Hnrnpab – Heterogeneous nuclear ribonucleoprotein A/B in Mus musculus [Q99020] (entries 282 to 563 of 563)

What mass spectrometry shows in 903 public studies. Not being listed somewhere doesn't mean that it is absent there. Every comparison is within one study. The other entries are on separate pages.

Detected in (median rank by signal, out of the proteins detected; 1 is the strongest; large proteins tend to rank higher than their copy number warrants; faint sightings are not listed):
• glomeruli; no. 1300 of 9700 (1 study)
• colonic mucus; no. 510 of 1500 (1 study)
• submandibular gland; no. 810 of 3900 (1 study)
• cerebral cortex; no. 910 of 4800 (14 studies, middle half 780 to 1300)
• right ventricle; no. 920 of 4800 (4 studies, 690 to 1400)
• kidney cortex; no. 570 of 1700 (2 studies, 520 to 620)
• mixed forebrain culture; no. 800 of 3300 (1 study)
• soleus muscle; no. 950 of 4500 (6 studies, 440 to 2200)
• brain; no. 940 of 4400 (42 studies, middle half 620 to 1200)
• MPC3 cells; no. 720 of 2500 (1 study)
• hippocampus; no. 930 of 4200 (43 studies, middle half 700 to 1300)
• blood plasma; no. 540 of 1400 (2 studies, 250 to 840)
• synovial fluid; no. 630 of 2000 (1 study)
• diaphragm; no. 1100 of 6100 (1 study)
• large intestine; no. 1200 of 7300 (1 study)
• cortex; no. 850 of 3400 (4 studies, 700 to 1300)
• kidney tubules; no. 1200 of 6100 (2 studies, 700 to 1600)
• suprachiasmatic nucleus; no. 580 of 1500 (1 study)
• rectus femoris muscle; no. 790 of 2700 (1 study)
• cortical thymic epithelial cells; no. 830 of 2900 (1 study)
• abscess interface (Mus musculus with Staphylococcus aureus); no. 720 of 2200 (1 study)
• striatum; no. 1100 of 4900 (10 studies, middle half 820 to 1500)
• peritoneal mast cells; no. 1100 of 4700 (1 study)
• aortic arch; no. 700 of 1900 (2 studies, 680 to 730)
• cortical astrocytes; no. 990 of 3900 (2 studies, 350 to 1600)
• corpus callosum; no. 1200 of 5100 (2 studies, 1100 to 1200)
• oocytes; no. 970 of 3600 (5 studies, 480 to 1200)
• hippocampal slice culture; no. 700 of 1800 (1 study)
• gastrocnemius muscle; no. 970 of 3400 (5 studies, 440 to 1800)
• heart left ventricle; no. 850 of 2500 (8 studies, middle half 580 to 940)
• E0771 cells; no. 1300 of 6000 (1 study)
• lens fiber cells; no. 820 of 2300 (1 study)
• skeletal muscle; no. 980 of 3200 (16 studies, middle half 740 to 1000)
• preosteoclasts; no. 1300 of 5600 (1 study)
• heart infarct border zone; no. 950 of 2900 (1 study)
• cecal submucosal edema; no. 810 of 2100 (1 study)
• kidney abscess (Mus musculus with Staphylococcus aureus); no. 820 of 2100 (1 study)
• bronchoalveolar lavage fluid; no. 790 of 1900 (2 studies, 710 to 870)
• embryo; no. 1300 of 5400 (2 studies, 270 to 2400)
• thalamus; no. 1300 of 5200 (2 studies, 980 to 1700)
• 4-cell embryo; no. 790 of 1700 (4 studies, 510 to 1000)
• activated CD4+ T cells; no. 1300 of 4600 (2 studies, 1100 to 1500)
• spinal cord; no. 1100 of 3400 (4 studies, 420 to 1900)
• nucleus pulposus; no. 1300 of 4300 (1 study)
• tendon; no. 1000 of 3000 (2 studies, 1000 to 1100)
• prefrontal cortex; no. 1500 of 5600 (4 studies, 1200 to 2400)
• ascites; no. 780 of 1500 (2 studies, 580 to 980)
• middle cerebral artery; no. 670 of 1100 (1 study)
• nucleus accumbens; no. 860 of 1700 (4 studies, 500 to 900)
• small mesenteric artery; no. 690 of 1100 (1 study)
• oocytes and preimplantation embryos; no. 1100 of 2600 (1 study)
• late 2-cell embryo; no. 1600 of 5200 (2 studies, 1200 to 1900)
• reticulocytes; no. 980 of 2000 (1 study)
• quadriceps muscle; no. 1200 of 3100 (3 studies, 850 to 1900)
• 2-cell embryo; no. 950 of 1800 (2 studies, 920 to 990)
• lacrimal gland; no. 850 of 1500 (1 study)
• tear fluid; no. 810 of 1300 (2 studies, 730 to 890)
• cerebrospinal fluid; no. 1100 of 2500 (2 studies, 1000 to 1200)
• tibialis anterior muscle; no. 1000 of 2000 (3 studies, 970 to 1000)
• caudate putamen; no. 880 of 1500 (1 study)
• ventral mesencephalon; no. 900 of 1500 (1 study)
• ventral tegmental area; no. 1400 of 3200 (1 study)
• gonadal adipose tissue; no. 1900 of 6400 (1 study)
• sperm; no. 1600 of 4200 (3 studies, 1400 to 1800)
• MH22a cells; no. 2000 of 6300 (1 study)
• full-grown oocytes; no. 1200 of 2200 (1 study)
• type II pneumocytes; no. 1000 of 1600 (1 study)
• medial prefrontal cortex; no. 1200 of 2400 (1 study)
• MII oocytes; no. 1900 of 5200 (3 studies, 1600 to 2600)
• muscle-tendon junction; no. 1500 of 3400 (1 study)
• midbrain; no. 1900 of 5100 (1 study)
• motor cortex; no. 1200 of 2100 (1 study)
• 1-cell embryo; no. 1400 of 2000 (2 studies, 1000 to 1700)
• late 1-cell embryo; no. 2200 of 5200 (2 studies, 1800 to 2700)
• mini-oocytes; no. 2600 of 6000 (1 study)
• dentate gyrus; no. 2600 of 4700 (1 study)

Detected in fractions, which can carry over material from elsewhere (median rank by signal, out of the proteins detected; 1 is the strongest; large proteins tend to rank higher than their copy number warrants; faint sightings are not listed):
• pluripotent stem cells, chromatin; no. 27 of 5600 (1 study)
• embryonic stem cells, nucleus; no. 32 of 4200 (3 studies, 24 to 82)
• liver, nucleus; no. 27 of 2800 (1 study)
• hepatic stellate cells, membranes; no. 37 of 3900 (1 study)
• embryonic stem cells, nuclear extract; no. 43 of 3200 (2 studies, 30 to 56)
• leptotene/zygotene spermatocytes, chromatin; no. 31 of 1700 (1 study)
• Neuro-2a cells, insoluble fraction; no. 24 of 800 (1 study)
• C2C12 cells, nucleus; no. 69 of 5800 (1 study)
• iKras PDAC cells, RNA-bound proteins (OOPS interface); no. 44 of 2200 (1 study)
• pachytene/diplotene/diakinesis spermatocytes, chromatin; no. 49 of 2000 (1 study)
• dental epithelium, nucleus; no. 49 of 2000 (1 study)
• stem cells, chromatin; no. 73 of 4300 (1 study)
• embryonic stem cells, chromatin; no. 68 of 3400 (6 studies, 13 to 250)
• MH-S cells, extracellular vesicles; no. 83 of 4300 (1 study)
• bone marrow, membranes; no. 120 of 8500 (1 study)
• kidney, nuclear extract; no. 110 of 7200 (1 study)
• liver, nuclear extract; no. 110 of 6500 (1 study)
• cortical cultures, culture medium (Mus musculus with Human alphaherpesvirus 1); no. 70 of 2600 (1 study)
• brain, nucleus; no. 56 of 1600 (2 studies, 41 to 70)
• early differentiated embryonic stem cells, chromatin; no. 92 of 4200 (1 study)
• small intestinal epithelial cells, membranes; no. 110 of 6400 (1 study)
• retina outer nuclear layer, outer nuclear layer; no. 91 of 3200 (1 study)
• mesothelial cells, membranes; no. 130 of 6000 (1 study)
• epiblast stem cells, chromatin; no. 110 of 4000 (1 study)
• MIN6 cells, culture medium; no. 60 of 1100 (1 study)
• MC38 cells, culture medium; no. 77 of 1800 (1 study)
• brain microvessels, microvascular fragments; no. 180 of 9100 (1 study)
• embryonic fibroblasts, chromatin gradient fraction 2; no. 86 of 1900 (1 study)
• liver, pericentric heterochromatin; no. 91 of 2100 (1 study)
• embryonic fibroblasts, chromatin gradient fraction 3; no. 65 of 990 (1 study)
• lung, nuclear extract; no. 180 of 7400 (1 study)
• cortical cultures, culture medium; no. 110 of 2500 (1 study)
• embryonic stem cells, cytosol; no. 140 of 3300 (1 study)
• C2C12 cells, cytoplasm; no. 200 of 6900 (1 study)
• embryonic fibroblasts, chromatin gradient fraction 4; no. 110 of 1900 (1 study)
• frontal cortex, synaptosomes; no. 140 of 3000 (1 study)
• embryonic fibroblasts, culture medium; no. 130 of 2300 (2 studies, 73 to 180)
• embryonic stem cells, acid-extracted histones; no. 91 of 1200 (1 study)
• primary neurons, culture medium; no. 60 of 470 (1 study)
• J774 macrophages, light membranes; no. 160 of 3100 (1 study)
• forebrain excitatory neurons, nucleus; no. 140 of 2100 (1 study)
• RAW264.7 cells, extracellular vesicles; no. 98 of 930 (1 study)
• induced regulatory T cells, cell surface; no. 160 of 2400 (1 study)
• brain, RNA-bound proteins (XRNAX); no. 89 of 670 (1 study)
• pancreas, soluble fraction; no. 220 of 4000 (1 study)
• bone marrow, cytoplasm; no. 300 of 7300 (1 study)
• gonadal white adipocytes, culture medium; no. 300 of 6900 (1 study)
• hepatic stellate cells, cytosol; no. 210 of 3100 (1 study)
• iKras PDAC cells, OOPS organic phase; no. 200 of 2600 (1 study)
• small intestinal epithelial cells, cytosol; no. 270 of 4900 (1 study)
• embryonic tissues, ribosomes; no. 98 of 570 (1 study)
• pancreatic cancer cells, culture medium; no. 230 of 2800 (1 study)
• cortical neuron soma, soma; no. 350 of 5800 (1 study)
• Tm1 cells, culture medium; no. 140 of 940 (1 study)
• embryonic stem cells, ribosome-associated proteins; no. 130 of 730 (1 study)
• brain, pericentric heterochromatin; no. 270 of 2800 (1 study)
• bone marrow neutrophils, neutrophil extracellular traps (Mus musculus with SFTS virus); no. 330 of 4200 (1 study)
• cancer-associated fibroblasts, culture medium; no. 300 of 3400 (1 study)
• bone marrow neutrophils, neutrophil extracellular traps; no. 360 of 4600 (1 study)
• brain endothelial cells, culture medium; no. 240 of 2000 (1 study)
• embryonic stem cells, ribosome pellet; no. 140 of 730 (1 study)
• RAW264.7 cells, phagosomes; no. 310 of 2800 (1 study)
• bone marrow-derived dendritic cells, phagosomes; no. 280 of 2300 (1 study)
• fibroblasts, culture medium; no. 260 of 1900 (2 studies, 69 to 450)
• Melan-a cells, culture medium; no. 180 of 850 (1 study)
• liver, post-nuclear supernatant; no. 400 of 3800 (1 study)
• Neuro-2a cells, soluble fraction; no. 230 of 1300 (1 study)
• Renca cells, extracellular vesicles; no. 190 of 840 (1 study)
• hepatocytes, culture medium; no. 250 of 1400 (1 study)
• pancreatic cancer cell lines, culture medium; no. 170 of 650 (1 study)
• B16-F10 cells, protein aggregates; no. 250 of 1400 (1 study)
• cytotoxic T cells, culture medium; no. 230 of 1000 (1 study)
• RAW264.7 cells, culture medium; no. 190 of 680 (1 study)
• splenic dendritic cells, intracellular compartment; no. 290 of 1500 (1 study)
• dermal fibroblasts, culture medium; no. 250 of 1100 (2 studies, 100 to 400)
• retina, membranes; no. 500 of 4200 (1 study)
• cortical neurons, membranes; no. 340 of 1900 (1 study)
• liver, extracellular matrix; no. 420 of 2800 (1 study)
• Engelbreth-Holm-Swarm sarcoma, extracellular matrix; no. 330 of 1600 (1 study)
• bone marrow-derived macrophages, culture medium; no. 290 of 1200 (1 study)
• mesothelial cells, cytosol; no. 550 of 4200 (1 study)
• E0771 LM2 cells, plasma membrane; no. 510 of 3300 (1 study)
• embryonic fibroblasts, membranes; no. 540 of 3700 (1 study)
• GT1-7 cells, mitochondria; no. 530 of 3400 (1 study)
• 8661 pancreatic cancer cells, culture medium; no. 460 of 2600 (1 study)
• retina photoreceptor segments, photoreceptor segments; no. 500 of 3000 (1 study)
• SCLC cells, extracellular vesicles; no. 450 of 2300 (1 study)
• blood plasma, extracellular vesicles; no. 370 of 1500 (1 study)
• lung, soluble fraction; no. 430 of 1900 (1 study)
• macrophages, ribosomes; no. 380 of 1400 (1 study)
• lung, insoluble fraction; no. 450 of 2000 (1 study)
• T-cell blasts, exosomes; no. 620 of 3500 (1 study)
• heart, decellularized extracellular matrix; no. 560 of 2600 (1 study)
• 9091 pancreatic cancer cells, culture medium; no. 600 of 2700 (1 study)
• bone marrow-derived macrophages, phagosomes; no. 540 of 2100 (1 study)
• cerebral cortex, cytosol; no. 1100 of 8200 (1 study)
• hippocampus, cytosol; no. 1100 of 7800 (1 study)
• liver, membranes; no. 720 of 3500 (1 study)
• neocortex, 80S ribosomes; no. 600 of 2200 (1 study)
• tail tendon, soluble fraction; no. 670 of 2600 (1 study)
• spinal cord, insoluble fraction; no. 840 of 3800 (1 study)
• astrocytes, culture medium; no. 820 of 3400 (1 study)
• liver, cytoplasm; no. 1200 of 6600 (1 study)
• primary hepatocytes, culture medium; no. 820 of 2900 (1 study)
• brain endothelial cells, extracellular vesicles; no. 1100 of 4900 (1 study)
• embryonic stem cells, mitotic chromosomes; no. 910 of 3100 (1 study)
• heart left ventricle, soluble fraction; no. 1500 of 5500 (1 study)
• hippocampus, synaptosomes; no. 2100 of 8100 (1 study)
• cerebral cortex, synaptosomes; no. 2100 of 8100 (1 study)

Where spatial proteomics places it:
• nucleus; liver, RAW264.7 cells
• nucleus, non-chromatin; E14TG2a cells

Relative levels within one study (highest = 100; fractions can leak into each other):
• blastocyst 100, morula 46, 8-cell embryo 18, 4-cell embryo 15, down to germinal vesicle oocytes 3
• spleen 100, lung 70, liver 59, kidney 56, down to skeletal muscle 42
• thymus 100, spleen 70, lung 24, kidney 11
• blastocyst 100, morula 61, 8-cell embryo 43, 4-cell embryo 23, down to MII oocytes 11
• liver nucleus 100, brain nucleus 38, liver pericentric heterochromatin 30, brain pericentric heterochromatin 5
• tendon 100, skeletal muscle 49, muscle-tendon junction 44
• bone marrow 100, small intestine 76, spleen 69, large intestine 58, down to brain 31
• paw skin 100, dorsal root ganglion 40, dorsal spinal cord 19, sciatic nerve 18
• fractions of neural stem cells: nucleus 100, cytosol 41, whole 29
• fractions of 4T1 cells: large extracellular vesicles 100, 2800 g pellet 95, blebbisomes 49, small extracellular vesicles 46, down to motile vesicles 12

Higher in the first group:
• 8-cell embryo vs 4-cell embryo [mouse oocytes and preimplantation embryos]: 1.8x (n=3)
• anti-IgM (40 h) vs naive [B cells purified from lymph nodes of adult C57BL/6 mice]: 1.7x (n=3)
• anti-IgM + anti-CD40 (40 h) vs naive [B cells purified from lymph nodes of adult C57BL/6 mice]: 1.9x (n=3)
• anti-IgM + anti-CD40 + IL-4 (40 h) vs naive [B cells purified from lymph nodes of adult C57BL/6 mice]: 1.6x (n=3)
• blastocyst vs full-grown oocyte [blastocysts from C57BL/6J female x PWK/PhJ male mice, cultured in vitro from 8-cell embryos vs full-grown oocytes of C57BL/6J female mice]: 68x (n=2)
• neonatal vs normal-hearing adult [cochleae of male BALB/c mice vs cochleae of adult male BALB/c mice]: 1.8x (n=3)
• 8 weeks high-fat diet vs 8 weeks regular chow [epididymal visceral white adipose tissue of mice]: 1.5x (n=5)
• 4 weeks high-fat diet then 4 weeks chow vs 8 weeks regular chow [epididymal visceral white adipose tissue of mice]: 1.6x (n=5)
• 96 h vs 0 h [mouse embryonic stem cell-derived gastruloids]: 1.7x (n=3)
• 120 h vs 0 h [mouse embryonic stem cell-derived gastruloids]: 1.6x (n=3)
• heterozygous Chchd10 mutant knock-in vs wild type [heart tissue of mice]: 1.6x (n=4)
• AAV wild-type Rbm20 vs PBS, in wild-type mice [hearts of mice]: 1.4x (n=4)
• Taz knockout vs wild type, both on regular chow [heart of mice fed regular chow or nicotinamide riboside chow]: 1.6x (n=6)
• wild-type Citrobacter rodentium infection vs uninfected [intestinal epithelial cells isolated from the colon of mice]: 1.9x (n=2)
• unilateral ureteral obstruction vs sham operation [kidney of adult mice]: 1.9x (n=5)
• DEN-induced tumor vs nontumor tissue of DEN-treated mice [mitochondria isolated from liver of adult C3H/HeJ mice]: 2.6x (n=9)
• SEKI melanoma xenograft cachexia vs tumour-free controls, females [liver of BALB/c nude mice]: 1.3x (n=2)
• CCl4 vs olive oil control [liver of male C57BL/6 mice]: 1.3x (n=3)
• NRF1 knockout vs control [liver of adult C57BL/6 mice]: 1.5x (n=12)
• partial hepatectomy vs control [liver of mice]: 1.6x (n=7)
• low arginine vs normal arginine medium, both with GCN2iB [mouse MBEC4 brain microvascular endothelial cells]: 1.6x (n=3)
• day 21 vs day 7 of osteogenic differentiation [matrix vesicles isolated from extracellular matrix of MC3T3-E1 mouse osteoblast cultures]: 1.3x (n=3)
• osmotic stress (sucrose 450 mosm/L, 24 h) vs control medium, both mock transfected [mouse embryonic fibroblast (MEF) cells]: 1.9x (n=5)
• 4F mini-oocytes (day 21) vs in vivo fully grown oocytes [oocyte-like cells (mini-oocytes) induced in culture from mouse embryonic stem cells vs fully grown oocytes collected from ovaries of mice]: 1.6x (n=3)
• 8F mini-oocytes (day 21) vs in vivo fully grown oocytes [oocyte-like cells (mini-oocytes) induced in culture from mouse embryonic stem cells vs fully grown oocytes collected from ovaries of mice]: 1.7x (n=3)
• morula vs 8-cell embryo [mouse oocytes and pre-implantation embryos, zona pellucida removed]: 2.5x (n=2)
• valinomycin vs vehicle [mouse NIH-3T3 fibroblasts]: 1.7x (n=3)
• Ube2h conditional knockout vs wild type [sorted blood reticulocytes of mice]: 1.5x (n=3)
• Ube2h conditional knockout (Vav1-Cre) vs wild type [sorted blood reticulocytes of mice]: 1.5x (n=3)
• Maea conditional knockout (Vav1-Cre) vs wild type [sorted blood reticulocytes of mice]: 1.6x (n=2)
• Pkp2 conditional knockout vs control [right ventricle of mice]: 1.7x (n=5)
• spared nerve injury vs sham surgery, 14 days after [sciatic nerve of 4-week-old male mice]: 1.5x (n=6)
• activated (CD11a-positive) vs control (CD11a-negative) CD4+ T cells, in P2rx7 knockout mice [flow-sorted splenic CD4+ T cells from Plasmodium chabaudi-infected mice at day 6 of infection]: 1.7x (n=3)

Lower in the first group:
• 4 weeks vs 1 week of age [brain of C57BL/6J mice]: 2.3x (n=9)
• DSS-induced colitis vs healthy control [colon of adult C57BL/6 mice]: 1.7x (n=2)
• wild-type C. rodentium-attached cells (6 dpi) vs uninfected [EpCAM+ colonic epithelial cells sorted from distal colon of C57BL/6 mice]: 1.4x (n=3)
• CRM12 C. rodentium-attached cells (6 dpi) vs uninfected [EpCAM+ colonic epithelial cells sorted from distal colon of C57BL/6 mice]: 1.6x (n=3)
• C. rodentium-attached vs non-attached cells, CRM12 infection at 6 dpi [EpCAM+ colonic epithelial cells sorted from distal colon of C57BL/6 mice]: 1.4x (n=3)
• differentiated enterocyte-like state (Wnt inhibition with IWP-2) vs crypt-like state (Wnt stimulation with CHIR99021) [mini-gut organoids grown from mouse Lgr5+ intestinal stem cells in Matrigel]: 1.9x (n=3)
• differentiated (Wnt inhibition, IWP-2) vs crypt-like (Wnt stimulation, CHIR99021) [mini-gut organoids grown in Matrigel from mouse Lgr5+ intestinal stem cells]: 1.9x (n=3)
• 4 weeks vs 1 week of age [kidney of C57BL/6J mice]: 1.9x (n=10)
• postnatal day 1 vs embryonic day 15.5, wild type [whole lenses of postnatal day 1 C57BL/6J mice vs whole lenses of embryonic day 15.5 C57BL/6J mice]: 1.6x (n=3)
• postnatal day 30 vs postnatal day 1, wild type [whole lenses of postnatal day 30 C57BL/6J mice vs whole lenses of postnatal day 1 C57BL/6J mice]: 1.5x (n=3)
• NPLC0393 vs no NPLC0393, both with CCl4 [liver of male C57BL/6 mice]: 1.3x (n=3)
• postnatal day 15 vs day 10 [oocytes isolated from mouse ovaries]: 3.4x (n=6)
• 24 h 2D culture of primary hepatocytes vs whole liver [primary hepatocytes isolated from liver of adult male C57BL/6NTac mice and 2D-cultured vs liver of adult male C57BL/6NTac mice]: 1.8x (n=8)
• DMXAA (4 h) vs DMSO [serum-free conditioned medium of mouse RAW264.7 macrophage cells]: 1.7x (n=3)
• AdipoR1 knockout vs wild type [neural retina of mice]: 1.5x (n=6)
• exercise training vs sedentary [triceps muscle of mice]: 2.5x (n=5)

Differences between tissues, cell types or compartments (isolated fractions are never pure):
• MoVes vs small EVs [extracellular vesicles from mouse 4T1 breast cancer cells]: 3x lower (n=3)
• MoVes vs large EVs [extracellular vesicles from mouse 4T1 breast cancer cells]: 8.7x lower (n=3)
• pericentric heterochromatin vs whole nuclei, brain [Mus musculus brain]: 6x lower (n=3)
• isolated brain endothelial cells vs full brain tissue [Mus musculus]: 2.7x higher (n=4)
• GFP-positive interneurons vs GFP-negative cells, both from sham mice [Mus musculus]: 1.9x higher (n=6)
• dentate gyrus granule cells vs CA pyramidal cells [Mus musculus]: 2x higher (n=2)
• dorsal spinal cord vs dorsal root ganglia [Mus musculus]: 2x lower (n=6)
• kidney vs brain [Mus musculus]: 1.7x higher (n=2)
• kidney vs brain [Mus musculus]: 1.3x higher (n=2)
• left atrium vs left ventricle [heart tissue of mice]: 1.5x lower (n=3)
• liver vs brain [Mus musculus]: 1.5x higher (n=2)
• liver vs brain [Mus musculus]: 1.4x higher (n=2)
• lung vs kidney [Mus musculus]: 2x higher (n=3)
• lung vs liver [Mus musculus membranes]: 3.3x higher (n=3)
• lung vs liver, ZT7 [Mus musculus nuclear extract]: 1.6x lower (n=3)
• nucleus vs whole cell input [mouse neural stem cells]: 3.2x higher (n=4)
• nucleus vs cytosol [mouse neural stem cells]: 2.4x higher (n=4)
• sorted mast cells vs total peritoneal exudate cells [Mus musculus]: 1.8x lower (n=6)
• outer nuclear layer vs photoreceptor segments, in control mice [Mus musculus]: 6.1x higher (n=6)
• TIS vs parental cell lysate [Mus musculus T-cell blasts]: 17x lower (n=3)
• exosomes vs parental cell lysate [Mus musculus T-cell blasts]: 7.5x lower (n=3)
• TIS vs parental cell lysate [Mus musculus T-cell blasts]: 11x lower (n=3)
• exosomes vs parental cell lysate [Mus musculus T-cell blasts]: 2.6x lower (n=3)
• tendon vs central muscle [soleus muscle of mice, dissected into parts]: 2x higher (n=4)
• tendon vs muscle-tendon junction [soleus muscle of mice, dissected into parts]: 2x higher (n=4)

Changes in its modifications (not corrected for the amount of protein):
• S247 phosphorylation (Q99020): TNF vs untreated, both insulin-stimulated [mouse 3T3-L1 adipocytes differentiated in culture]: 2.1x higher (n=4)
• S247 phosphorylation (Q99020): TNF vs untreated, both unstimulated [mouse 3T3-L1 adipocytes differentiated in culture]: 2x higher (n=4)
• S247 phosphorylation (Q99020): JAK2 V617F vs wild-type JAK2, both untreated [mouse Ba/F3 pro-B cells expressing JAK2]: 1.5x higher (n=4)
• S247 phosphorylation (Q99020): 450 mOsm/l medium vs 350 mOsm/l control, both at 37 °C [quiescent primary lung fibroblasts from mice, grown to confluence in culture]: 1.5x lower (n=2)
• S260 phosphorylation (Q99020): insulin (100 nM, 10 min) vs no insulin, in control cells [mouse 3T3-L1 adipocytes differentiated in culture]: 1.9x higher (n=6)
• S260 phosphorylation (Q99020): insulin (100 nM, 10 min) vs no insulin, in MPQ-treated cells [mouse 3T3-L1 adipocytes differentiated in culture]: 2.4x higher (n=4)
• S260 phosphorylation (Q99020): 4OHT induction of cRAF-ErT2 (2 h) vs non-induced, both with DMSO [Erk1-knockout, Erk2-null mouse embryonic stem cells expressing analogue-sensitive Erk2 Q103A and inducible cRAF-ErT2]: 1.5x lower (n=3)
• S260 phosphorylation (Q99020): pilocarpine-induced status epilepticus vs mock treatment, both 4 h after, diazepam given to both [hippocampus of adult male C57BL/6N mice]: 3x higher (n=4)
• S260 phosphorylation (Q99020): pilocarpine-induced status epilepticus vs mock treatment, both 24 h after, diazepam given to both [hippocampus of adult male C57BL/6N mice]: 1.7x higher (n=4)
• Y178 phosphotyrosine (Q99020): Fgfr2 lacking exon 18 vs full-length Fgfr2 [mouse NMuMG mammary epithelial cells stably expressing the indicated construct]: quantified only in Fgfr2-dE18 (n=3)
• Y282 phosphotyrosine (Q99020): Fgfr2 lacking exon 18 vs full-length Fgfr2 [mouse NMuMG mammary epithelial cells stably expressing the indicated construct]: 6.1x lower (n=3)